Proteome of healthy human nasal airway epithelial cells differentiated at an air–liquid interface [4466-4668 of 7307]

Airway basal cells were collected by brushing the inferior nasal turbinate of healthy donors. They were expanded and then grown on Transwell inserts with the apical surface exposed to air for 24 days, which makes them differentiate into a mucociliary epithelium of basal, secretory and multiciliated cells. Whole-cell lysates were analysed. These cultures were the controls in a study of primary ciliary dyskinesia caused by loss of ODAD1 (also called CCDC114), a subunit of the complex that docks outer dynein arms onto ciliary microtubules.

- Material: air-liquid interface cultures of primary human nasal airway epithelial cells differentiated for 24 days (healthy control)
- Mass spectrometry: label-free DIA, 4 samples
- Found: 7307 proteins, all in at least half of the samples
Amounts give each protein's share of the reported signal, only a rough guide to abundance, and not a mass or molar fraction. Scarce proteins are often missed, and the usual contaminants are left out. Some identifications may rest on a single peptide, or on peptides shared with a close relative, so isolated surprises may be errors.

{"Rank": 4466, "Symbol": "VAV1", "Description": "Proto-oncogene vav", "Share (ppm)": 20}
{"Rank": 4467, "Symbol": "GFOD1", "Description": "Glucose-fructose oxidoreductase domain-containing protein 1", "Share (ppm)": 20}
{"Rank": 4468, "Symbol": "BLOC1S3", "Description": "Biogenesis of lysosome-related organelles complex 1 subunit 3", "Share (ppm)": 20}
{"Rank": 4469, "Symbol": "ENKD1", "Description": "Enkurin domain-containing protein 1", "Share (ppm)": 20}
{"Rank": 4470, "Symbol": "MET", "Description": "Hepatocyte growth factor receptor", "Share (ppm)": 20}
{"Rank": 4471, "Symbol": "TMPRSS2", "Description": "Transmembrane protease serine 2", "Share (ppm)": 20}
{"Rank": 4472, "Symbol": "LIMS1", "Description": "LIM and senescent cell antigen-like-containing domain protein 1", "Share (ppm)": 20}
{"Rank": 4473, "Symbol": "MTMR12", "Description": "Myotubularin-related protein 12", "Share (ppm)": 20}
{"Rank": 4474, "Symbol": "PYCR1", "Description": "Pyrroline-5-carboxylate reductase 1, mitochondrial", "Share (ppm)": 20}
{"Rank": 4475, "Symbol": "HELZ", "Description": "Probable helicase with zinc finger domain", "Share (ppm)": 20}
{"Rank": 4476, "Symbol": "NPM3", "Description": "Nucleoplasmin-3", "Share (ppm)": 20}
{"Rank": 4477, "Symbol": "ABRACL", "Description": "Costars family protein ABRACL", "Share (ppm)": 20}
{"Rank": 4478, "Symbol": "EFL1", "Description": "Elongation factor-like GTPase 1", "Share (ppm)": 20}
{"Rank": 4479, "Symbol": "PAPOLA", "Description": "Poly(A) polymerase alpha", "Share (ppm)": 20}
{"Rank": 4480, "Symbol": "MSRA", "Description": "Mitochondrial peptide methionine sulfoxide reductase", "Share (ppm)": 20}
{"Rank": 4481, "Symbol": "WIPI1", "Description": "WD repeat domain phosphoinositide-interacting protein 1", "Share (ppm)": 20}
{"Rank": 4482, "Symbol": "MED15", "Description": "Mediator of RNA polymerase II transcription subunit 15", "Share (ppm)": 20}
{"Rank": 4483, "Symbol": "TMEM94", "Description": "Transmembrane protein 94", "Share (ppm)": 20}
{"Rank": 4484, "Symbol": "KLHDC4", "Description": "Kelch domain-containing protein 4", "Share (ppm)": 20}
{"Rank": 4485, "Symbol": "EPB41L2", "Description": "Band 4.1-like protein 2", "Share (ppm)": 20}
{"Rank": 4486, "Symbol": "MKRN2", "Description": "E3 ubiquitin-protein ligase makorin-2", "Share (ppm)": 20}
{"Rank": 4487, "Symbol": "SLC23A3", "Description": "Solute carrier family 23 member 3", "Share (ppm)": 20}
{"Rank": 4488, "Symbol": "PDS5B", "Description": "Sister chromatid cohesion protein PDS5 homolog B", "Share (ppm)": 20}
{"Rank": 4489, "Symbol": "LYAR", "Description": "Cell growth-regulating nucleolar protein", "Share (ppm)": 20}
{"Rank": 4490, "Symbol": "IQCK", "Description": "IQ domain-containing protein K", "Share (ppm)": 20}
{"Rank": 4491, "Symbol": "CSPP1", "Description": "Centrosome and spindle pole-associated protein 1", "Share (ppm)": 20}
{"Rank": 4492, "Symbol": "ERI3", "Description": "ERI1 exoribonuclease 3", "Share (ppm)": 20}
{"Rank": 4493, "Symbol": "DEF6", "Description": "Differentially expressed in FDCP 6 homolog", "Share (ppm)": 20}
{"Rank": 4494, "Symbol": "ZNF384", "Description": "Zinc finger protein 384", "Share (ppm)": 20}
{"Rank": 4495, "Symbol": "ERC1", "Description": "ELKS/Rab6-interacting/CAST family member 1", "Share (ppm)": 20}
{"Rank": 4496, "Symbol": "GOLPH3", "Description": "Golgi phosphoprotein 3", "Share (ppm)": 20}
{"Rank": 4497, "Symbol": "CBX5", "Description": "Chromobox protein homolog 5", "Share (ppm)": 20}
{"Rank": 4498, "Symbol": "PUM2", "Description": "Pumilio homolog 2", "Share (ppm)": 20}
{"Rank": 4499, "Symbol": "TCTN1", "Description": "Tectonic-1", "Share (ppm)": 20}
{"Rank": 4500, "Symbol": "BBLN", "Description": "Bublin coiled-coil protein", "Share (ppm)": 20}
{"Rank": 4501, "Symbol": "POLD2", "Description": "DNA polymerase delta subunit 2", "Share (ppm)": 20}
{"Rank": 4502, "Symbol": "FRMD8", "Description": "FERM domain-containing protein 8", "Share (ppm)": 20}
{"Rank": 4503, "Symbol": "LRRC40", "Description": "Leucine-rich repeat-containing protein 40", "Share (ppm)": 20}
{"Rank": 4504, "Symbol": "MCRIP1", "Description": "Mapk-regulated corepressor-interacting protein 1", "Share (ppm)": 20}
{"Rank": 4505, "Symbol": "ENO2", "Description": "Gamma-enolase", "Share (ppm)": 20}
{"Rank": 4506, "Symbol": "INTS9", "Description": "Integrator complex subunit 9", "Share (ppm)": 20}
{"Rank": 4507, "Symbol": "PELO", "Description": "Protein pelota homolog", "Share (ppm)": 20}
{"Rank": 4508, "Symbol": "INTS2", "Description": "Integrator complex subunit 2", "Share (ppm)": 20}
{"Rank": 4509, "Symbol": "CCPG1", "Description": "Cell cycle progression protein 1", "Share (ppm)": 20}
{"Rank": 4510, "Symbol": "LETMD1", "Description": "LETM1 domain-containing protein 1", "Share (ppm)": 20}
{"Rank": 4511, "Symbol": "NAA35", "Description": "N-alpha-acetyltransferase 35, NatC auxiliary subunit", "Share (ppm)": 20}
{"Rank": 4512, "Symbol": "PIGG", "Description": "GPI ethanolamine phosphate transferase 2, catalytic subunit", "Share (ppm)": 20}
{"Rank": 4513, "Symbol": "RIPK1", "Description": "Receptor-interacting serine/threonine-protein kinase 1", "Share (ppm)": 20}
{"Rank": 4514, "Symbol": "NUP85", "Description": "Nuclear pore complex protein Nup85", "Share (ppm)": 20}
{"Rank": 4515, "Symbol": "NUDT12", "Description": "NAD-capped RNA hydrolase NUDT12", "Share (ppm)": 20}
{"Rank": 4516, "Symbol": "ZNRD2", "Description": "Protein ZNRD2", "Share (ppm)": 20}
{"Rank": 4517, "Symbol": "CCDC39", "Description": "Coiled-coil domain-containing protein 39", "Share (ppm)": 20}
{"Rank": 4518, "Symbol": "ZFC3H1", "Description": "Zinc finger C3H1 domain-containing protein", "Share (ppm)": 20}
{"Rank": 4519, "Symbol": "ZNF276", "Description": "Zinc finger protein 276", "Share (ppm)": 20}
{"Rank": 4520, "Symbol": "STAP2", "Description": "Signal-transducing adaptor protein 2", "Share (ppm)": 20}
{"Rank": 4521, "Symbol": "TRMT1", "Description": "tRNA (guanine(26)-N(2))-dimethyltransferase", "Share (ppm)": 20}
{"Rank": 4522, "Symbol": "KHDC4", "Description": "KH homology domain-containing protein 4", "Share (ppm)": 20}
{"Rank": 4523, "Symbol": "FOXRED1", "Description": "FAD-dependent oxidoreductase domain-containing protein 1", "Share (ppm)": 20}
{"Rank": 4524, "Symbol": "RBMS2", "Description": "RNA-binding motif, single-stranded-interacting protein 2", "Share (ppm)": 20}
{"Rank": 4525, "Symbol": "CYB561D2", "Description": "Transmembrane reductase CYB561D2", "Share (ppm)": 20}
{"Rank": 4526, "Symbol": "MAP4K4", "Description": "Mitogen-activated protein kinase kinase kinase kinase 4", "Share (ppm)": 20}
{"Rank": 4527, "Symbol": "SCAF1", "Description": "Splicing factor, arginine/serine-rich 19", "Share (ppm)": 20}
{"Rank": 4528, "Symbol": "GSDMC", "Description": "Gasdermin-C", "Share (ppm)": 20}
{"Rank": 4529, "Symbol": "RPF2", "Description": "Ribosome production factor 2 homolog", "Share (ppm)": 20}
{"Rank": 4530, "Symbol": "TMEM17", "Description": "Transmembrane protein 17", "Share (ppm)": 20}
{"Rank": 4531, "Symbol": "DDX28", "Description": "Probable ATP-dependent RNA helicase DDX28", "Share (ppm)": 20}
{"Rank": 4532, "Symbol": "NCDN", "Description": "Neurochondrin", "Share (ppm)": 20}
{"Rank": 4533, "Symbol": "MAP3K4", "Description": "Mitogen-activated protein kinase kinase kinase 4", "Share (ppm)": 20}
{"Rank": 4534, "Symbol": "PTGR3", "Description": "Prostaglandin reductase 3", "Share (ppm)": 20}
{"Rank": 4535, "Symbol": "SMAD5", "Description": "Mothers against decapentaplegic homolog 5", "Share (ppm)": 20}
{"Rank": 4536, "Symbol": "TMLHE", "Description": "Trimethyllysine dioxygenase, mitochondrial", "Share (ppm)": 20}
{"Rank": 4537, "Symbol": "NAA25", "Description": "N-alpha-acetyltransferase 25, NatB auxiliary subunit", "Share (ppm)": 20}
{"Rank": 4538, "Symbol": "DNAJC10", "Description": "DnaJ homolog subfamily C member 10", "Share (ppm)": 20}
{"Rank": 4539, "Symbol": "OSBPL1A", "Description": "Oxysterol-binding protein-related protein 1", "Share (ppm)": 20}
{"Rank": 4540, "Symbol": "GPR107", "Description": "Protein GPR107", "Share (ppm)": 20}
{"Rank": 4541, "Symbol": "BBIP1", "Description": "BBSome-interacting protein 1", "Share (ppm)": 20}
{"Rank": 4542, "Symbol": "AGAP3", "Description": "Arf-GAP with GTPase, ANK repeat and PH domain-containing protein 3", "Share (ppm)": 20}
{"Rank": 4543, "Symbol": "MTG1", "Description": "Mitochondrial ribosome-associated GTPase 1", "Share (ppm)": 20}
{"Rank": 4544, "Symbol": "KRI1", "Description": "Protein KRI1 homolog", "Share (ppm)": 20}
{"Rank": 4545, "Symbol": "PEX14", "Description": "Peroxisomal membrane protein PEX14", "Share (ppm)": 20}
{"Rank": 4546, "Symbol": "GON7", "Description": "EKC/KEOPS complex subunit GON7", "Share (ppm)": 20}
{"Rank": 4547, "Symbol": "GAL3ST2", "Description": "Galactose-3-O-sulfotransferase 2", "Share (ppm)": 20}
{"Rank": 4548, "Symbol": "PHKA2", "Description": "Phosphorylase b kinase regulatory subunit alpha, liver isoform", "Share (ppm)": 20}
{"Rank": 4549, "Symbol": "MRNIP", "Description": "MRN complex-interacting protein", "Share (ppm)": 20}
{"Rank": 4550, "Symbol": "EP300", "Description": "Histone acetyltransferase p300", "Share (ppm)": 20}
{"Rank": 4551, "Symbol": "ADAP1", "Description": "Arf-GAP with dual PH domain-containing protein 1", "Share (ppm)": 20}
{"Rank": 4552, "Symbol": "EMC10", "Description": "ER membrane protein complex subunit 10", "Share (ppm)": 20}
{"Rank": 4553, "Symbol": "THOC2", "Description": "THO complex subunit 2", "Share (ppm)": 20}
{"Rank": 4554, "Symbol": "ADGRG1", "Description": "Adhesion G-protein coupled receptor G1", "Share (ppm)": 20}
{"Rank": 4555, "Symbol": "KIF19", "Description": "Kinesin-like protein KIF19", "Share (ppm)": 20}
{"Rank": 4556, "Symbol": "DPF2", "Description": "Zinc finger protein ubi-d4", "Share (ppm)": 20}
{"Rank": 4557, "Symbol": "ABCA13", "Description": "ATP-binding cassette sub-family A member 13", "Share (ppm)": 20}
{"Rank": 4558, "Symbol": "POLR2H", "Description": "DNA-directed RNA polymerases I, II, and III subunit RPABC3", "Share (ppm)": 20}
{"Rank": 4559, "Symbol": "EPHB3", "Description": "Ephrin type-B receptor 3", "Share (ppm)": 20}
{"Rank": 4560, "Symbol": "DDX47", "Description": "Probable ATP-dependent RNA helicase DDX47", "Share (ppm)": 20}
{"Rank": 4561, "Symbol": "MMTAG2", "Description": "Multiple myeloma tumor-associated protein 2", "Share (ppm)": 20}
{"Rank": 4562, "Symbol": "AUP1", "Description": "Lipid droplet-regulating VLDL assembly factor AUP1", "Share (ppm)": 20}
{"Rank": 4563, "Symbol": "NOP14", "Description": "Nucleolar protein 14", "Share (ppm)": 20}
{"Rank": 4564, "Symbol": "MAN2C1", "Description": "Alpha-mannosidase 2C1", "Share (ppm)": 20}
{"Rank": 4565, "Symbol": "MYLK", "Description": "Myosin light chain kinase, smooth muscle", "Share (ppm)": 20}
{"Rank": 4566, "Symbol": "INTS4", "Description": "Integrator complex subunit 4", "Share (ppm)": 20}
{"Rank": 4567, "Symbol": "STK36", "Description": "Serine/threonine-protein kinase 36", "Share (ppm)": 20}
{"Rank": 4568, "Symbol": "ARAF", "Description": "Serine/threonine-protein kinase A-Raf", "Share (ppm)": 20}
{"Rank": 4569, "Symbol": "MISP3", "Description": "Uncharacterized protein MISP3", "Share (ppm)": 20}
{"Rank": 4570, "Symbol": "SGTA", "Description": "Small glutamine-rich tetratricopeptide repeat-containing protein alpha", "Share (ppm)": 20}
{"Rank": 4571, "Symbol": "SCAF4", "Description": "SR-related and CTD-associated factor 4", "Share (ppm)": 20}
{"Rank": 4572, "Symbol": "GUF1", "Description": "Translation factor GUF1, mitochondrial", "Share (ppm)": 20}
{"Rank": 4573, "Symbol": "RHEB", "Description": "GTP-binding protein Rheb", "Share (ppm)": 20}
{"Rank": 4574, "Symbol": "AGPAT4", "Description": "1-acyl-sn-glycerol-3-phosphate acyltransferase delta", "Share (ppm)": 20}
{"Rank": 4575, "Symbol": "BICD2", "Description": "Protein bicaudal D homolog 2", "Share (ppm)": 19}
{"Rank": 4576, "Symbol": "GALK2", "Description": "N-acetylgalactosamine kinase", "Share (ppm)": 19}
{"Rank": 4577, "Symbol": "ANAPC4", "Description": "Anaphase-promoting complex subunit 4", "Share (ppm)": 19}
{"Rank": 4578, "Symbol": "EIF4E2", "Description": "Eukaryotic translation initiation factor 4E type 2", "Share (ppm)": 19}
{"Rank": 4579, "Symbol": "TBCEL", "Description": "Tubulin-specific chaperone cofactor E-like protein", "Share (ppm)": 19}
{"Rank": 4580, "Symbol": "DERL2", "Description": "Derlin-2", "Share (ppm)": 19}
{"Rank": 4581, "Symbol": "SLC35F6", "Description": "Solute carrier family 35 member F6", "Share (ppm)": 19}
{"Rank": 4582, "Symbol": "FBXL18", "Description": "F-box/LRR-repeat protein 18", "Share (ppm)": 19}
{"Rank": 4583, "Symbol": "LARP4", "Description": "La-related protein 4", "Share (ppm)": 19}
{"Rank": 4584, "Symbol": "SMARCD1", "Description": "SWI/SNF-related matrix-associated actin-dependent regulator of chromatin subfamily D member 1", "Share (ppm)": 19}
{"Rank": 4585, "Symbol": "GEMIN5", "Description": "Gem-associated protein 5", "Share (ppm)": 19}
{"Rank": 4586, "Symbol": "YTHDC2", "Description": "3'-5' RNA helicase YTHDC2", "Share (ppm)": 19}
{"Rank": 4587, "Symbol": "PSMG2", "Description": "Proteasome assembly chaperone 2", "Share (ppm)": 19}
{"Rank": 4588, "Symbol": "ALKBH7", "Description": "Alpha-ketoglutarate-dependent dioxygenase alkB homolog 7, mitochondrial", "Share (ppm)": 19}
{"Rank": 4589, "Symbol": "PLA2G4F", "Description": "Cytosolic phospholipase A2 zeta", "Share (ppm)": 19}
{"Rank": 4590, "Symbol": "NEK7", "Description": "Serine/threonine-protein kinase Nek7", "Share (ppm)": 19}
{"Rank": 4591, "Symbol": "UBE2G2", "Description": "Ubiquitin-conjugating enzyme E2 G2", "Share (ppm)": 19}
{"Rank": 4592, "Symbol": "GPD1", "Description": "Glycerol-3-phosphate dehydrogenase [NAD(+)], cytoplasmic", "Share (ppm)": 19}
{"Rank": 4593, "Symbol": "CHD8", "Description": "Chromodomain-helicase-DNA-binding protein 8", "Share (ppm)": 19}
{"Rank": 4594, "Symbol": "UGGT2", "Description": "UDP-glucose:glycoprotein glucosyltransferase 2", "Share (ppm)": 19}
{"Rank": 4595, "Symbol": "CIMIP2B", "Description": "Ciliary microtubule inner protein 2B", "Share (ppm)": 19}
{"Rank": 4596, "Symbol": "NHSL1", "Description": "NHS-like protein 1", "Share (ppm)": 19}
{"Rank": 4597, "Symbol": "NCOR2", "Description": "Nuclear receptor corepressor 2", "Share (ppm)": 19}
{"Rank": 4598, "Symbol": "MCEE", "Description": "Methylmalonyl-CoA epimerase, mitochondrial", "Share (ppm)": 19}
{"Rank": 4599, "Symbol": "CFAP410", "Description": "Cilia- and flagella-associated protein 410", "Share (ppm)": 19}
{"Rank": 4600, "Symbol": "CDK13", "Description": "Cyclin-dependent kinase 13", "Share (ppm)": 19}
{"Rank": 4601, "Symbol": "NPHP1", "Description": "Nephrocystin-1", "Share (ppm)": 19}
{"Rank": 4602, "Symbol": "CHAMP1", "Description": "Chromosome alignment-maintaining phosphoprotein 1", "Share (ppm)": 19}
{"Rank": 4603, "Symbol": "GNPAT", "Description": "Dihydroxyacetone phosphate acyltransferase", "Share (ppm)": 19}
{"Rank": 4604, "Symbol": "XIAP", "Description": "E3 ubiquitin-protein ligase XIAP", "Share (ppm)": 19}
{"Rank": 4605, "Symbol": "GALC", "Description": "Galactocerebrosidase", "Share (ppm)": 19}
{"Rank": 4606, "Symbol": "TLR3", "Description": "Toll-like receptor 3", "Share (ppm)": 19}
{"Rank": 4607, "Symbol": "CRYBG3", "Description": "Very large A-kinase anchor protein", "Share (ppm)": 19}
{"Rank": 4608, "Symbol": "PDRG1", "Description": "p53 and DNA damage-regulated protein 1", "Share (ppm)": 19}
{"Rank": 4609, "Symbol": "LYRM1", "Description": "LYR motif-containing protein 1", "Share (ppm)": 19}
{"Rank": 4610, "Symbol": "PROSER2", "Description": "Proline and serine-rich protein 2", "Share (ppm)": 19}
{"Rank": 4611, "Symbol": "CCNT2", "Description": "Cyclin-T2", "Share (ppm)": 19}
{"Rank": 4612, "Symbol": "CBX1", "Description": "Chromobox protein homolog 1", "Share (ppm)": 19}
{"Rank": 4613, "Symbol": "NAT1", "Description": "Arylamine N-acetyltransferase 1", "Share (ppm)": 19}
{"Rank": 4614, "Symbol": "TXNL4A", "Description": "Thioredoxin-like protein 4A", "Share (ppm)": 19}
{"Rank": 4615, "Symbol": "FBXO28", "Description": "F-box only protein 28", "Share (ppm)": 19}
{"Rank": 4616, "Symbol": "AGPAT1", "Description": "1-acyl-sn-glycerol-3-phosphate acyltransferase alpha", "Share (ppm)": 19}
{"Rank": 4617, "Symbol": "SHOC2", "Description": "Leucine-rich repeat protein SHOC-2", "Share (ppm)": 19}
{"Rank": 4618, "Symbol": "GCA", "Description": "Grancalcin", "Share (ppm)": 19}
{"Rank": 4619, "Symbol": "NR2F2", "Description": "COUP transcription factor 2", "Share (ppm)": 19}
{"Rank": 4620, "Symbol": "FANK1", "Description": "Fibronectin type 3 and ankyrin repeat domains protein 1", "Share (ppm)": 19}
{"Rank": 4621, "Symbol": "C18orf32", "Description": "UPF0729 protein C18orf32", "Share (ppm)": 19}
{"Rank": 4622, "Symbol": "C8orf33", "Description": "UPF0488 protein C8orf33", "Share (ppm)": 19}
{"Rank": 4623, "Symbol": "ELMO2", "Description": "Engulfment and cell motility protein 2", "Share (ppm)": 19}
{"Rank": 4624, "Symbol": "ZPR1", "Description": "Zinc finger protein ZPR1", "Share (ppm)": 19}
{"Rank": 4625, "Symbol": "CHST6", "Description": "Carbohydrate sulfotransferase 6", "Share (ppm)": 19}
{"Rank": 4626, "Symbol": "PLA2G15", "Description": "Lysosomal phospholipase A and acyltransferase", "Share (ppm)": 19}
{"Rank": 4627, "Symbol": "MCL1", "Description": "Induced myeloid leukemia cell differentiation protein Mcl-1", "Share (ppm)": 19}
{"Rank": 4628, "Symbol": "PIERCE1", "Description": "Piercer of microtubule wall 1 protein", "Share (ppm)": 19}
{"Rank": 4629, "Symbol": "TRMT2A", "Description": "tRNA (uracil-5-)-methyltransferase homolog A", "Share (ppm)": 19}
{"Rank": 4630, "Symbol": "SLC38A10", "Description": "Solute carrier family 38 member 10", "Share (ppm)": 19}
{"Rank": 4631, "Symbol": "PIK3C3", "Description": "Phosphatidylinositol 3-kinase catalytic subunit type 3", "Share (ppm)": 19}
{"Rank": 4632, "Symbol": "MECOM", "Description": "Histone-lysine N-methyltransferase MECOM", "Share (ppm)": 19}
{"Rank": 4633, "Symbol": "CIBAR2", "Description": "CBY1-interacting BAR domain-containing protein 2", "Share (ppm)": 19}
{"Rank": 4634, "Symbol": "ST6GAL1", "Description": "Beta-galactoside alpha-2,6-sialyltransferase 1", "Share (ppm)": 19}
{"Rank": 4635, "Symbol": "POLR1G", "Description": "DNA-directed RNA polymerase I subunit RPA34", "Share (ppm)": 19}
{"Rank": 4636, "Symbol": "LRIG1", "Description": "Leucine-rich repeats and immunoglobulin-like domains protein 1", "Share (ppm)": 19}
{"Rank": 4637, "Symbol": "SHFL", "Description": "Shiftless antiviral inhibitor of ribosomal frameshifting protein", "Share (ppm)": 19}
{"Rank": 4638, "Symbol": "CD81", "Description": "CD81 antigen", "Share (ppm)": 19}
{"Rank": 4639, "Symbol": "TRAM1", "Description": "Translocating chain-associated membrane protein 1", "Share (ppm)": 19}
{"Rank": 4640, "Symbol": "ARHGAP35", "Description": "Rho GTPase-activating protein 35", "Share (ppm)": 19}
{"Rank": 4641, "Symbol": "TUT7", "Description": "Terminal uridylyltransferase 7", "Share (ppm)": 19}
{"Rank": 4642, "Symbol": "VBP1", "Description": "Prefoldin subunit 3", "Share (ppm)": 19}
{"Rank": 4643, "Symbol": "FAM169A", "Description": "Soluble lamin-associated protein of 75 kDa", "Share (ppm)": 19}
{"Rank": 4644, "Symbol": "HIKESHI", "Description": "Protein Hikeshi", "Share (ppm)": 19}
{"Rank": 4645, "Symbol": "MGAT3", "Description": "Beta-1,4-mannosyl-glycoprotein 4-beta-N-acetylglucosaminyltransferase", "Share (ppm)": 19}
{"Rank": 4646, "Symbol": "RWDD4", "Description": "RWD domain-containing protein 4", "Share (ppm)": 19}
{"Rank": 4647, "Symbol": "CDK18", "Description": "Cyclin-dependent kinase 18", "Share (ppm)": 19}
{"Rank": 4648, "Symbol": "STK25", "Description": "Serine/threonine-protein kinase 25", "Share (ppm)": 19}
{"Rank": 4649, "Symbol": "PARL", "Description": "Presenilin-associated rhomboid-like protein, mitochondrial", "Share (ppm)": 19}
{"Rank": 4650, "Symbol": "ZFYVE16", "Description": "Zinc finger FYVE domain-containing protein 16", "Share (ppm)": 19}
{"Rank": 4651, "Symbol": "CLN6", "Description": "Ceroid-lipofuscinosis neuronal protein 6", "Share (ppm)": 19}
{"Rank": 4652, "Symbol": "DCP1B", "Description": "mRNA-decapping enzyme 1B", "Share (ppm)": 19}
{"Rank": 4653, "Symbol": "THOC6", "Description": "THO complex subunit 6", "Share (ppm)": 19}
{"Rank": 4654, "Symbol": "HOOK3", "Description": "Protein Hook homolog 3", "Share (ppm)": 19}
{"Rank": 4655, "Symbol": "CFAP91", "Description": "Cilia- and flagella-associated protein 91", "Share (ppm)": 19}
{"Rank": 4656, "Symbol": "TTC8", "Description": "Tetratricopeptide repeat protein 8", "Share (ppm)": 19}
{"Rank": 4657, "Symbol": "TNFSF10", "Description": "Tumor necrosis factor ligand superfamily member 10", "Share (ppm)": 19}
{"Rank": 4658, "Symbol": "HSCB", "Description": "Iron-sulfur cluster co-chaperone protein HscB", "Share (ppm)": 19}
{"Rank": 4659, "Symbol": "POLR1A", "Description": "DNA-directed RNA polymerase I subunit RPA1", "Share (ppm)": 19}
{"Rank": 4660, "Symbol": "AKAP1", "Description": "A-kinase anchor protein 1, mitochondrial", "Share (ppm)": 19}
{"Rank": 4661, "Symbol": "BOLA1", "Description": "BolA-like protein 1", "Share (ppm)": 19}
{"Rank": 4662, "Symbol": "RCOR1", "Description": "REST corepressor 1", "Share (ppm)": 19}
{"Rank": 4663, "Symbol": "PAM16", "Description": "Mitochondrial import inner membrane translocase subunit TIM16", "Share (ppm)": 19}
{"Rank": 4664, "Symbol": "KDSR", "Description": "3-ketodihydrosphingosine reductase", "Share (ppm)": 19}
{"Rank": 4665, "Symbol": "ACOT11", "Description": "Acyl-coenzyme A thioesterase 11", "Share (ppm)": 19}
{"Rank": 4666, "Symbol": "SH3PXD2A", "Description": "SH3 and PX domain-containing protein 2A", "Share (ppm)": 19}
{"Rank": 4667, "Symbol": "C19orf53", "Description": "Leydig cell tumor 10 kDa protein homolog", "Share (ppm)": 18}
{"Rank": 4668, "Symbol": "FIBP", "Description": "Acidic fibroblast growth factor intracellular-binding protein", "Share (ppm)": 18}